Setd7 Histone-lysine N-methyltransferase SETD7, Mus musculus

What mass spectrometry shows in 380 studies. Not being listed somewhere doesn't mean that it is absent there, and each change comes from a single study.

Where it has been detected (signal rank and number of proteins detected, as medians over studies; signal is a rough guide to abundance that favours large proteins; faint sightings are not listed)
- midbrain	rank 840 of 5100 (1 study)
- rectus femoris muscle	rank 760 of 2700 (1 study)
- dentate gyrus	rank 940 of 3800 (2 studies, 770 to 1100)
- cerebellum	rank 970 of 3600 (11 studies, middle half 920 to 1400)
- mammary xenograft tumor (Homo sapiens with Mus musculus)	rank 1500 of 8100 (1 study)
- Purkinje cells	rank 880 of 2600 (1 study)
- sciatic nerve	rank 1300 of 5500 (6 studies, 740 to 2600)
- nucleus accumbens	rank 1300 of 5400 (1 study)
- peripheral nerve	rank 970 of 2900 (1 study)
- striatum	rank 1300 of 5400 (8 studies, middle half 1200 to 2000)
- neuroblastoma tumor	rank 1600 of 8200 (2 studies, 1500 to 1800)
- corpus callosum	rank 1300 of 5100 (2 studies, 880 to 1800)
- forebrain excitatory neurons	rank 1300 of 4700 (1 study)
- frontal cortex	rank 1300 of 4200 (3 studies, 960 to 1400)
- quadriceps muscle	rank 1100 of 3100 (3 studies, 540 to 1600)
- thoracic aorta	rank 1800 of 7900 (1 study)
- skeletal muscle	rank 1300 of 3600 (13 studies, middle half 990 to 1800)
- hippocampus	rank 1400 of 4300 (40 studies, middle half 1200 to 1700)
- thalamus	rank 2000 of 8800 (1 study)
- cortex	rank 1400 of 4200 (3 studies, 1100 to 1900)
- gastrocnemius muscle	rank 1300 of 3400 (5 studies, 750 to 2000)
- cerebral cortex	rank 1500 of 5000 (13 studies, middle half 1300 to 2200)
- brain	rank 1500 of 4700 (42 studies, middle half 1300 to 1900)
- forebrain	rank 1700 of 4700 (2 studies, 1200 to 2100)
- lens fiber cells	rank 1200 of 2300 (1 study)
- podocytes	rank 1800 of 5500 (2 studies, 1300 to 2400)
- ventral tegmental area	rank 1400 of 3200 (1 study)
- olfactory bulb	rank 1500 of 3600 (3 studies, 960 to 1600)
- hypothalamus	rank 2000 of 6200 (6 studies, 200 to 2800)
- astrocytes	rank 2100 of 6800 (2 studies, 1800 to 2500)
- lens	rank 1500 of 3100 (2 studies, 1400 to 1600)
- NSC-34 cells	rank 2200 of 6300 (1 study)
- retinal progenitor cells	rank 1900 of 4700 (1 study)
- NCU10K cells	rank 1700 of 3600 (1 study)
- ML-1 cells	rank 2300 of 7000 (1 study)
- prefrontal cortex	rank 2100 of 5600 (4 studies, 1600 to 2300)
- cortical thymic epithelial cells	rank 1500 of 2900 (1 study)
- retina	rank 2100 of 5400 (6 studies, 1900 to 3200)
- thymus	rank 2500 of 7800 (3 studies, 1800 to 3900)
- cortical astrocytes	rank 2300 of 6500 (1 study)
- renal proximal tubule cells	rank 1300 of 2000 (1 study)
- diaphragm	rank 2300 of 6100 (1 study)
- hippocampal CA pyramidal cell layer	rank 1800 of 3800 (1 study)
- dentate gyrus granule cell layer	rank 1800 of 3700 (1 study)
- hepatoma cells	rank 2700 of 8600 (1 study)
- triceps brachii muscle	rank 1300 of 2000 (1 study)
- dorsal root ganglion	rank 2700 of 7900 (3 studies, 2200 to 2900)
- pancreatic islets	rank 2600 of 7200 (4 studies, 2300 to 2900)
- subcutaneous adipose tissue	rank 2400 of 6200 (2 studies, 2200 to 2600)
- aortic root	rank 1500 of 2400 (1 study)
- spinal cord	rank 1800 of 3500 (3 studies, 1100 to 2000)
- glomeruli	rank 3000 of 9700 (1 study)
- cortical cultures (Mus musculus with Human alphaherpesvirus 1)	rank 2000 of 4100 (1 study)
- muscle-tendon junction	rank 1800 of 3400 (1 study)
- heart left ventricle	rank 2200 of 4600 (2 studies, 2100 to 2300)
- Pfa1 cells	rank 2100 of 4100 (1 study)
- visceral adipose tissue	rank 2600 of 6400 (2 studies, 2500 to 2700)
- cortical cultures	rank 2100 of 4200 (1 study)
- cerebrospinal fluid	rank 1700 of 2800 (1 study)
- mast cells	rank 2700 of 6600 (1 study)
- muscle	rank 2000 of 3500 (2 studies, 1500 to 2400)
- C2C12 cells	rank 2600 of 6100 (2 studies, 2400 to 2700)
- calvarial osteoblasts	rank 2300 of 4800 (1 study)
- soleus muscle	rank 2300 of 4800 (5 studies, 1300 to 2500)
- kidney glomerulus	rank 3100 of 8800 (1 study)
- GT1-7 cells	rank 2100 of 3700 (1 study)
- naive CD4+ T cells	rank 2300 of 4500 (1 study)
- tibialis anterior muscle	rank 1900 of 3000 (1 study)
- B16 cells	rank 2600 of 5600 (1 study)
- ovary	rank 3100 of 7900 (1 study)
- large intestine	rank 3000 of 7300 (1 study)
- embryonic fibroblasts	rank 2900 of 6800 (14 studies, middle half 2000 to 3800)
- lung fibroblasts	rank 3000 of 7100 (1 study)
- LM3 cells	rank 2700 of 5800 (1 study)
- small cell lung cancer cells	rank 2700 of 5700 (1 study)
- tenocytes	rank 2800 of 6200 (1 study)
- neural retina	rank 2800 of 6200 (2 studies, 2600 to 3100)
- B16-F10 cells	rank 3100 of 7400 (1 study)
- aorta	rank 2500 of 4600 (2 studies, 2200 to 2700)
- paw skin	rank 3000 of 6900 (2 studies, 2500 to 3600)
- epididymal white adipose tissue	rank 2800 of 5500 (4 studies, 1700 to 3200)
- nucleus pulposus	rank 2400 of 4300 (1 study)
- peritoneal macrophages	rank 3100 of 6800 (1 study)
- spleen T cells	rank 2200 of 3300 (1 study)
- γδT17 cells	rank 2900 of 6100 (1 study)
- hippocampal neurons	rank 3200 of 7300 (2 studies, 2200 to 4200)
- cultured hippocampal neurons	rank 2500 of 4400 (1 study)
- stomach	rank 3300 of 7700 (3 studies, 3000 to 4100)
- MEF cells	rank 2700 of 5100 (1 study)
- left ventricle	rank 2700 of 4900 (3 studies, 2600 to 3600)
- glomerulus	rank 3100 of 6300 (3 studies, 1800 to 5100)
- somites	rank 3300 of 7500 (1 study)
- LLC cells	rank 2900 of 5500 (1 study)
- cancer-associated fibroblasts	rank 2900 of 5500 (1 study)
- Ba/F3 cells	rank 2900 of 5300 (2 studies, 2300 to 3400)
- bEnd.3 cells	rank 2900 of 5300 (2 studies, 2400 to 3400)
- spinal cord stem cell cultures	rank 2800 of 4900 (1 study)
- cortical neurons	rank 3300 of 6900 (3 studies, 2600 to 3700)
- iKras PDAC cells	rank 2900 of 5100 (1 study)
- lung	rank 3200 of 6300 (11 studies, middle half 2800 to 3500)
- Y1 cells	rank 2300 of 3400 (1 study)
- cytotoxic T cells	rank 3300 of 6700 (4 studies, 3100 to 3500)
- Neuro-2a cells	rank 3400 of 7200 (2 studies, 3100 to 3800)
- cortico-hippocampal neurons	rank 2500 of 3800 (1 study)
- hematopoietic progenitor cells	rank 3300 of 6600 (1 study)
- mesangial cells	rank 2400 of 3500 (1 study)
- circle of Willis	rank 2600 of 4000 (1 study)
- gonadal adipose tissue	rank 3300 of 6400 (1 study)
- muscle stem cells	rank 3200 of 5900 (2 studies, 2100 to 4200)
- Hoxb8 progenitor cells	rank 2900 of 4800 (1 study)
- induced regulatory T cells	rank 2600 of 3800 (1 study)
- immortalized macrophages	rank 2900 of 4900 (1 study)
- hippocampal graft (Homo sapiens with Mus musculus)	rank 3700 of 7600 (1 study)
- intestine	rank 3300 of 6000 (4 studies, 1700 to 3800)
- heart	rank 2900 of 4800 (12 studies, middle half 2600 to 3200)
- T cells	rank 3300 of 6100 (3 studies, 2700 to 3400)
- subcutaneous white adipose tissue	rank 3300 of 6100 (3 studies, 2300 to 3300)
- CD4+ T cells	rank 3400 of 6600 (4 studies, 2400 to 4300)
- posterior presomitic mesoderm	rank 3600 of 7400 (1 study)
- CD8+ T cells	rank 3500 of 6800 (10 studies, middle half 2700 to 4000)
- lung tumor	rank 2800 of 4400 (1 study)
- immortalized bone marrow-derived macrophages	rank 3200 of 5700 (2 studies, 2100 to 4400)
- spleen	rank 3900 of 8200 (6 studies, 3200 to 5300)
- Hepa 1-6 cells	rank 3900 of 7800 (1 study)
- anterior presomitic mesoderm	rank 3800 of 7500 (1 study)
- right ventricle	rank 3100 of 4900 (2 studies, 2800 to 3300)
- N9 microglia	rank 3500 of 6300 (1 study)
- adipose tissue	rank 3600 of 6500 (1 study)
- neural stem cells	rank 3600 of 6500 (2 studies, 2700 to 4400)
- jejunum	rank 3900 of 7600 (2 studies, 2600 to 5200)
- embryonic cerebral cortex	rank 3500 of 6200 (2 studies, 3200 to 3800)
- naive CD8+ T cells	rank 3100 of 4700 (2 studies, 3000 to 3100)
- cardiac outflow tract	rank 3600 of 6200 (1 study)
- B cells	rank 3900 of 7500 (1 study)
- NIH-3T3 cells	rank 3200 of 4900 (5 studies, 2400 to 3600)
- lung adenocarcinoma cells	rank 3400 of 5500 (1 study)
- RAW264.7 cells	rank 3500 of 5700 (2 studies, 3400 to 3500)
- C2C12 myotubes	rank 3400 of 5400 (2 studies, 2500 to 4200)
- pericytes	rank 3300 of 5000 (1 study)
- brain endothelial cells	rank 3700 of 6400 (2 studies, 3300 to 4100)
- blood progenitor cells	rank 4200 of 8300 (1 study)
- BV-2 cells	rank 3900 of 7100 (2 studies, 3000 to 4900)
- spinal cord neural stem cells	rank 3500 of 5400 (1 study)
- MH22a cells	rank 3800 of 6300 (1 study)
- skin fibroblasts	rank 3500 of 5400 (1 study)
- primary myoblasts	rank 3700 of 6000 (1 study)
- small intestine	rank 4000 of 6900 (1 study)
- fibroblasts	rank 4300 of 7900 (1 study)
- left atrium	rank 3600 of 5500 (1 study)
- head	rank 3700 of 5800 (1 study)
- right atrium	rank 3600 of 5500 (1 study)
- pancreatic epithelial cells	rank 3600 of 5400 (1 study)
- cultured microglia	rank 4100 of 7000 (1 study)
- gonadal white adipocytes	rank 4400 of 7600 (1 study)
- AML cells	rank 3800 of 5600 (1 study)
- E0771 cells	rank 3900 of 6000 (1 study)
- embryonic stem cells	rank 3900 of 5900 (2 studies, 3100 to 4700)
- microglia	rank 4200 of 6700 (6 studies, 1600 to 5300)
- liver	rank 4000 of 6100 (6 studies, 2500 to 6100)
- brown adipose tissue	rank 4000 of 6100 (3 studies, 3600 to 4200)
- spinal cord macrophages	rank 4700 of 8400 (1 study)
- embryo	rank 3900 of 5700 (1 study)
- embryo head	rank 4500 of 7400 (1 study)
- bone marrow	rank 4500 of 7600 (2 studies, 3600 to 5400)
- bone marrow-derived macrophages	rank 4700 of 8000 (2 studies, 4500 to 4900)
- colon	rank 5000 of 8800 (3 studies, 2800 to 5400)
- kidney	rank 4600 of 6700 (6 studies, 2700 to 5800)
- IMG microglial cells	rank 5100 of 8100 (1 study)
- pancreatic cancer cells	rank 4900 of 7100 (1 study)
- primary neurons	rank 5800 of 9200 (1 study)

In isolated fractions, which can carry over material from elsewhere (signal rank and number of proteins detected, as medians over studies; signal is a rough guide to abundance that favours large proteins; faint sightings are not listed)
- hippocampus, cytosol	rank 1000 of 7800 (1 study)
- cerebral cortex, cytosol	rank 1200 of 8200 (1 study)
- mesothelial cells, cytosol	rank 1100 of 4200 (1 study)
- bone marrow neutrophils, neutrophil extracellular traps (Mus musculus with SFTS virus)	rank 1100 of 4200 (1 study)
- bone marrow, cytoplasm	rank 1900 of 7300 (1 study)
- hippocampus, synaptosomes	rank 1800 of 6600 (2 studies, 1500 to 2200)
- cerebral cortex, synaptosomes	rank 2200 of 8100 (1 study)
- brain microvessels, microvascular fragments	rank 2300 of 9100 (1 study)
- cerebral cortex, synaptoneurosomes	rank 2500 of 8600 (1 study)

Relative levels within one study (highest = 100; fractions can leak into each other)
- brain 100, liver 21, kidney 19
- brain 100, kidney 21, liver 19
- skeletal muscle 100, brain 61, heart 32, large intestine 25, down to lung 15
- dorsal spinal cord 100, sciatic nerve 60, dorsal root ganglion 25, paw skin 11
- fractions of neural stem cells: cytosol 100, whole 49, nucleus 10
- cerebellum 100, tectum 49, striatum 45, septum 44, down to hippocampus 30

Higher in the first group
- secreted proteins in concentrated culture supernatant of mouse 9091 pancreatic cancer cells; trametinib plus nintedanib (3 days) vs untreated: 2.7x (n=3)
- secreted proteins in concentrated culture supernatant of mouse 9091 pancreatic cancer cells; trametinib plus nintedanib (7 days) vs untreated: 2.3x (n=3)
- bone marrow-derived macrophages differentiated in vitro with M-CSF from C57BL/6J mice; LPS plus dexamethasone vs LPS alone (24 h): 1.7x (n=4)
- sorted CD45-intermediate B220-intermediate IgM-negative pro- and pre-B cell precursors from bone marrow of mice; leukemia with heterozygous mutant IL7R vs control pro/pre-B cells: 1.8x (n=3)
- brain of C57BL/6J mice; 4 weeks vs 1 week of age: 7.1x (n=9)
- mouse embryonic fibroblasts and early iPSC colonies during reprogramming with Yamanaka factors; day 3 vs day 0 of reprogramming, CYLD-deficient: 2x (n=3)
- mouse embryonic stem cells (E14TG2a) differentiated towards epiblast-like cells; 72 h of epiblast-like cell induction vs untreated: 7.5x (n=4)
- mouse embryonic stem cell-derived gastruloids; 48 h vs 0 h: quantified only in 48 h (n=3)
- mouse embryonic stem cell-derived gastruloids; 72 h vs 0 h: quantified only in 72 h (n=3)
- mouse embryonic stem cell-derived gastruloids; 96 h vs 0 h: quantified only in 96 h (n=3)
- mouse embryonic stem cell-derived gastruloids; 120 h vs 0 h: quantified only in 120 h (n=3)
- inguinal white adipose tissue of adult male C57BL/6J mice; high-fat diet-induced obesity vs chow-fed control: 2.7x (n=5)
- liver of male C57BL/6 mice; CCl4 vs olive oil control: 1.5x (n=3)
- livers of adult female mice after 24 h fasting; hepatocyte Tsc1 knockout with RagA GTP vs wild type: 1.4x (n=4)
- mouse NIH-3T3 fibroblasts; valinomycin vs vehicle: 2x (n=3)

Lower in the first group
- primary B cells from mouse lymph nodes; activated vs naive: 2.1x (n=3)
- membrane fraction of bone marrow cells from INR leukemic mice co-cultured with bone marrow endothelial cells; Compound 27 Elovl1 inhibitor (7 days) vs vehicle: 2.1x (n=3)
- immortalized mouse embryonic fibroblasts; Clpp knockout vs control, both with non-targeting siRNA: 1.5x (n=3)
- immortalized mouse embryonic fibroblasts; Clpp knockout plus Lonp1 knockdown vs control: 1.7x (n=3)
- epididymal visceral white adipose tissue of mice; 4 weeks high-fat diet then 4 weeks chow vs 8 weeks regular chow: 4.2x (n=5)
- gastrocnemius muscle of adult male mice; COX10 knockout vs wild type: 3.3x (n=3)
- intestinal epithelial cells isolated from the colon of mice; wild-type Citrobacter rodentium infection vs uninfected: 1.7x (n=2)
- Lin-negative leukemia stem cells sorted from spleens of leukemic mice; Slc6a6 (TauT) knockout vs wild type: 1.6x (n=5)
- liver of male C57BL/6 mice; NPLC0393 vs no NPLC0393, both with CCl4: 1.3x (n=3)
- quiescent primary lung fibroblasts from mice, grown to confluence in culture; 450 mOsm/l medium vs 350 mOsm/l control, both at 37 °C: 1.4x (n=2)
- mouse embryonic fibroblast (MEF) cells; osmotic stress (sucrose 450 mosm/L, 24 h) vs control medium, both mock transfected: quantified only in mock control (n=5)
- mouse NIH-3T3 fibroblasts; valinomycin with oleic acid vs valinomycin alone: quantified only in Valinomycin (n=3)
- cultured NG2-positive pericytes from mouse skin; siRNA knockdown vs negative control siRNA: 10x (n=3)
- primary hepatocytes isolated from liver of adult male C57BL/6NTac mice and 2D-cultured vs liver of adult male C57BL/6NTac mice; 24 h 2D culture of primary hepatocytes vs whole liver: 3.9x (n=8)

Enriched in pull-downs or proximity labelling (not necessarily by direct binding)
- streptavidin pull-downs from medial forebrain bundle of adult mice with APEX2 expressed in dopaminergic neurons; APEX2 labeling vs APEX2-negative control: quantified only in MFB APEX2 (n=4)
- streptavidin pull-downs from ventral midbrain of adult mice with APEX2 expressed in dopaminergic neurons; APEX2 labeling vs APEX2-negative control: quantified only in VM APEX2 (n=4)

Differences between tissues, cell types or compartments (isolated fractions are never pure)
- Mus musculus; isolated brain endothelial cells vs full brain tissue: 5.9x lower (n=4)
- Mus musculus synaptic membranes; cerebellum vs hippocampus, males: 2.9x higher (n=4)
- Mus musculus; cerebellum vs frontal cortex: 2.3x higher (n=8)
- Mus musculus; dorsal spinal cord vs dorsal root ganglia: 4x higher (n=6)
- Mus musculus; kidney vs brain: 5.4x lower (n=2)
- Mus musculus; kidney vs brain: 4.8x lower (n=2)
- heart tissue of mice; left atrium vs left ventricle: 1.9x lower (n=3)
- Mus musculus; liver vs brain: 4.8x lower (n=2)
- Mus musculus; liver vs brain: 5.4x lower (n=2)
- Mus musculus; mesangial cells vs endothelial cells: 2.2x higher (n=5)
- mouse neural stem cells; nucleus vs whole cell input: 4.7x lower (n=4)
- mouse neural stem cells; nucleus vs cytosol: 10x lower (n=4)
- Mus musculus; pDC vs cDC1: 2.4x higher (n=4)
- Mus musculus; pDC vs cDC2: 2x higher (n=4)
- Mus musculus; podocytes vs endothelial cells: 2.2x higher (n=5)
- soleus muscle of mice, dissected into parts; tendon vs central muscle: 2.4x lower (n=4)
- Mus musculus; thymus vs spleen: quantified only in thymus (n=3)